**CFD Complement factor D, Macaca mulatta**

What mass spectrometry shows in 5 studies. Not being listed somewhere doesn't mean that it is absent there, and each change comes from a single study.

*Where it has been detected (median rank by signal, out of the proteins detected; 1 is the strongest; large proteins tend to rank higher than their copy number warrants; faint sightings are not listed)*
cerebrospinal fluid; #42 of 750 (1 study)
skin of back; #480 of 5300 (1 study)
aqueous humor; #94 of 170 (1 study)
aortic arch; #740 of 4800 (1 study)
carotid artery; #730 of 4500 (1 study)
lung; #1300 of 6200 (1 study)
femoral artery; #1100 of 3500 (1 study)
femoral vein; #1100 of 3300 (1 study)
cecum; #1700 of 6500 (1 study)
seminal plasma; #940 of 1600 (1 study)
ileocecum; #1800 of 5300 (1 study)
fallopian tube; #2500 of 6400 (1 study)
stomach; #2700 of 6600 (1 study)
facial skin; #1900 of 3400 (1 study)
uterus; #2400 of 4800 (1 study)
kidney; #3200 of 5900 (1 study)
thyroid gland; #3200 of 5000 (1 study)
hypothalamus; #3800 of 6100 (1 study)
adrenal gland; #4300 of 7100 (1 study)
duodenum; #4100 of 5900 (1 study)
spleen; #4500 of 6400 (1 study)

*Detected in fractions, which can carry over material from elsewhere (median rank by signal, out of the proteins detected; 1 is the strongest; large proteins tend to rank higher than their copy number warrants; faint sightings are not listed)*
amniotic fluid, depleted of abundant proteins; #140 of 1300 (1 study)

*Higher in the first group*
albumin-depleted amniotic fluid from pregnant rhesus macaques; gestation day 110 vs day 85: 1.7x (n=7)
albumin-depleted amniotic fluid from pregnant rhesus macaques; gestation day 135 vs day 85: 1.9x (n=7)